Cytosolic protein changes in human A549 cells infected with influenza A/X-31 (H3N2)

A549 human lung epithelial cells were infected with influenza A virus strain X-31 (H3N2) or mock-infected. Their cytosolic fractions were compared after hypotonic lysis and differential centrifugation. X-31 is a laboratory reassortant that carries the surface haemagglutinin and neuraminidase of an H3N2 strain on the internal genes of A/Puerto Rico/8/1934.

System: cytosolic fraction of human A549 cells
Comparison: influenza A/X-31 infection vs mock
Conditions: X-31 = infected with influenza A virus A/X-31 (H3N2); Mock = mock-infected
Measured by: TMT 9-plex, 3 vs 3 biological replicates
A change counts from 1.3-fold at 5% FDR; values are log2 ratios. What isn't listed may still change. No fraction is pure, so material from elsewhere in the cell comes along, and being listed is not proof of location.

Of 241 proteins tested, 2 were higher and none lower in “X-31” than in “Mock”.

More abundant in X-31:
symbol	name	log2 ratio	q
NS	Non-structural protein 1	+2.4	3e-05
NP	Nucleoprotein	+1.4	7e-05

The viral non-structural protein NS1 and the nucleoprotein NP rise, both made in abundance inside infected cells. The fold changes for viral proteins are compressed, because in isobaric-tag quantification the uninfected samples carry background signal rather than a true zero.